spr-5, Lysine-specific histone demethylase 1 in Caenorhabditis elegans

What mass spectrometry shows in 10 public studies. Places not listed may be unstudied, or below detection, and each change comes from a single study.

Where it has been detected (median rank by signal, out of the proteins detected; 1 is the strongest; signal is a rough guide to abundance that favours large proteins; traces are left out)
* embryo	no. 960 of 1900 (1 study)
* young adult	no. 2700 of 5200 (2 studies, 2100 to 3400)
* whole animal	no. 3100 of 5200 (2 studies, 2800 to 3400)
* whole organism	no. 3300 of 5300 (1 study)
* whole body	no. 3400 of 5100 (2 studies, 3200 to 3600)

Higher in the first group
* insoluble protein aggregates from Caenorhabditis elegans; day 6 vs day 0, wild type: 2.1x (n=3)
* whole Caenorhabditis elegans worms; ufd-3 mutant vs wild type: 2x (n=3)

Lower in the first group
* insoluble fraction of lysate from non-synchronized hsp-17 deletion Caenorhabditis elegans heated at 37 °C; added Sip1 vs no added chaperone: 1.6x (n=4)

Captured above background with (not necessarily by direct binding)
* antiserum co-immunoprecipitations from lysate of mixed-stage Caenorhabditis elegans worms; Sip1 pull-down vs pre-immune serum control, at 37 °C: 3.3x (n=3)
* antiserum co-immunoprecipitations from lysate of mixed-stage Caenorhabditis elegans worms; Hsp16.2 pull-down vs pre-immune serum control, at 37 °C: 3.6x (n=3)